Mus musculus Slc44a3 – Choline transporter-like protein 3 [Q921V7]

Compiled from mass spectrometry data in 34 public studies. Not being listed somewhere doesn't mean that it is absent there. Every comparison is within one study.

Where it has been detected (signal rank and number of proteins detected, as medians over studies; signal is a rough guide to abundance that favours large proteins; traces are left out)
- adipose tissue  #1900 of 6500 (1 study)
- intestine  #2500 of 7800 (2 studies, 2200 to 2800)
- stomach  #2800 of 8000 (2 studies, 2300 to 3300)
- muscle stem cells  #2800 of 6900 (1 study)
- MIN6 cells  #3100 of 8300 (1 study)
- pancreatic epithelial cells  #2700 of 5400 (1 study)
- colon epithelium (Mus musculus with Citrobacter rodentium)  #3100 of 6300 (1 study)
- pancreas  #3300 of 7400 (2 studies, 2700 to 3900)
- Paneth cells  #2700 of 4600 (1 study)
- Paneth cells (Mus musculus with Salmonella enterica)  #2800 of 4600 (1 study)
- intestinal epithelial cells  #3600 of 7300 (1 study)
- alveolar type 2 cells  #2600 of 3700 (1 study)
- dorsal root ganglion  #4000 of 8800 (2 studies, 2700 to 5300)
- lung  #3600 of 7300 (8 studies, middle half 2400 to 3900)
- pancreatic islets  #4000 of 8500 (2 studies, 3700 to 4400)
- gonadal white adipocytes  #3800 of 7600 (1 study)
- hepatoma cells  #4500 of 8600 (1 study)
- colon epithelial cells  #4400 of 6800 (3 studies, 2500 to 5100)
- colon  #5300 of 9400 (2 studies, 4200 to 6300)
- jejunum  #5000 of 7600 (2 studies, 3500 to 6500)

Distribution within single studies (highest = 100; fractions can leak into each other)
- lung 100

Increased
- 24 h starvation vs untreated [cultured Kras-driven mouse cancer cells (PMXS vector control line)]: 1.5× (n=3)
- Lrrc58 siRNA A vs scramble siRNA [primary hepatocytes isolated from mouse liver, cultured]: 2.8× (n=5)
- Lrrc58 siRNA B vs scramble siRNA [primary hepatocytes isolated from mouse liver, cultured]: 1.7× (n=5)
- advanced NASH (fibrotic) vs normal [liver of mice]: 2.3× (n=8)

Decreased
- treated vs untreated [distal colon of mice]: 1.6× (n=8)
- Suox knockout vs wild type [liver of mice]: 2.1× (n=5)
- treated vs untreated [proximal colon of mice]: 1.6× (n=8)

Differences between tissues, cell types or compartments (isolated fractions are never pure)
- lung vs kidney [Mus musculus]: quantified only in lung (n=3)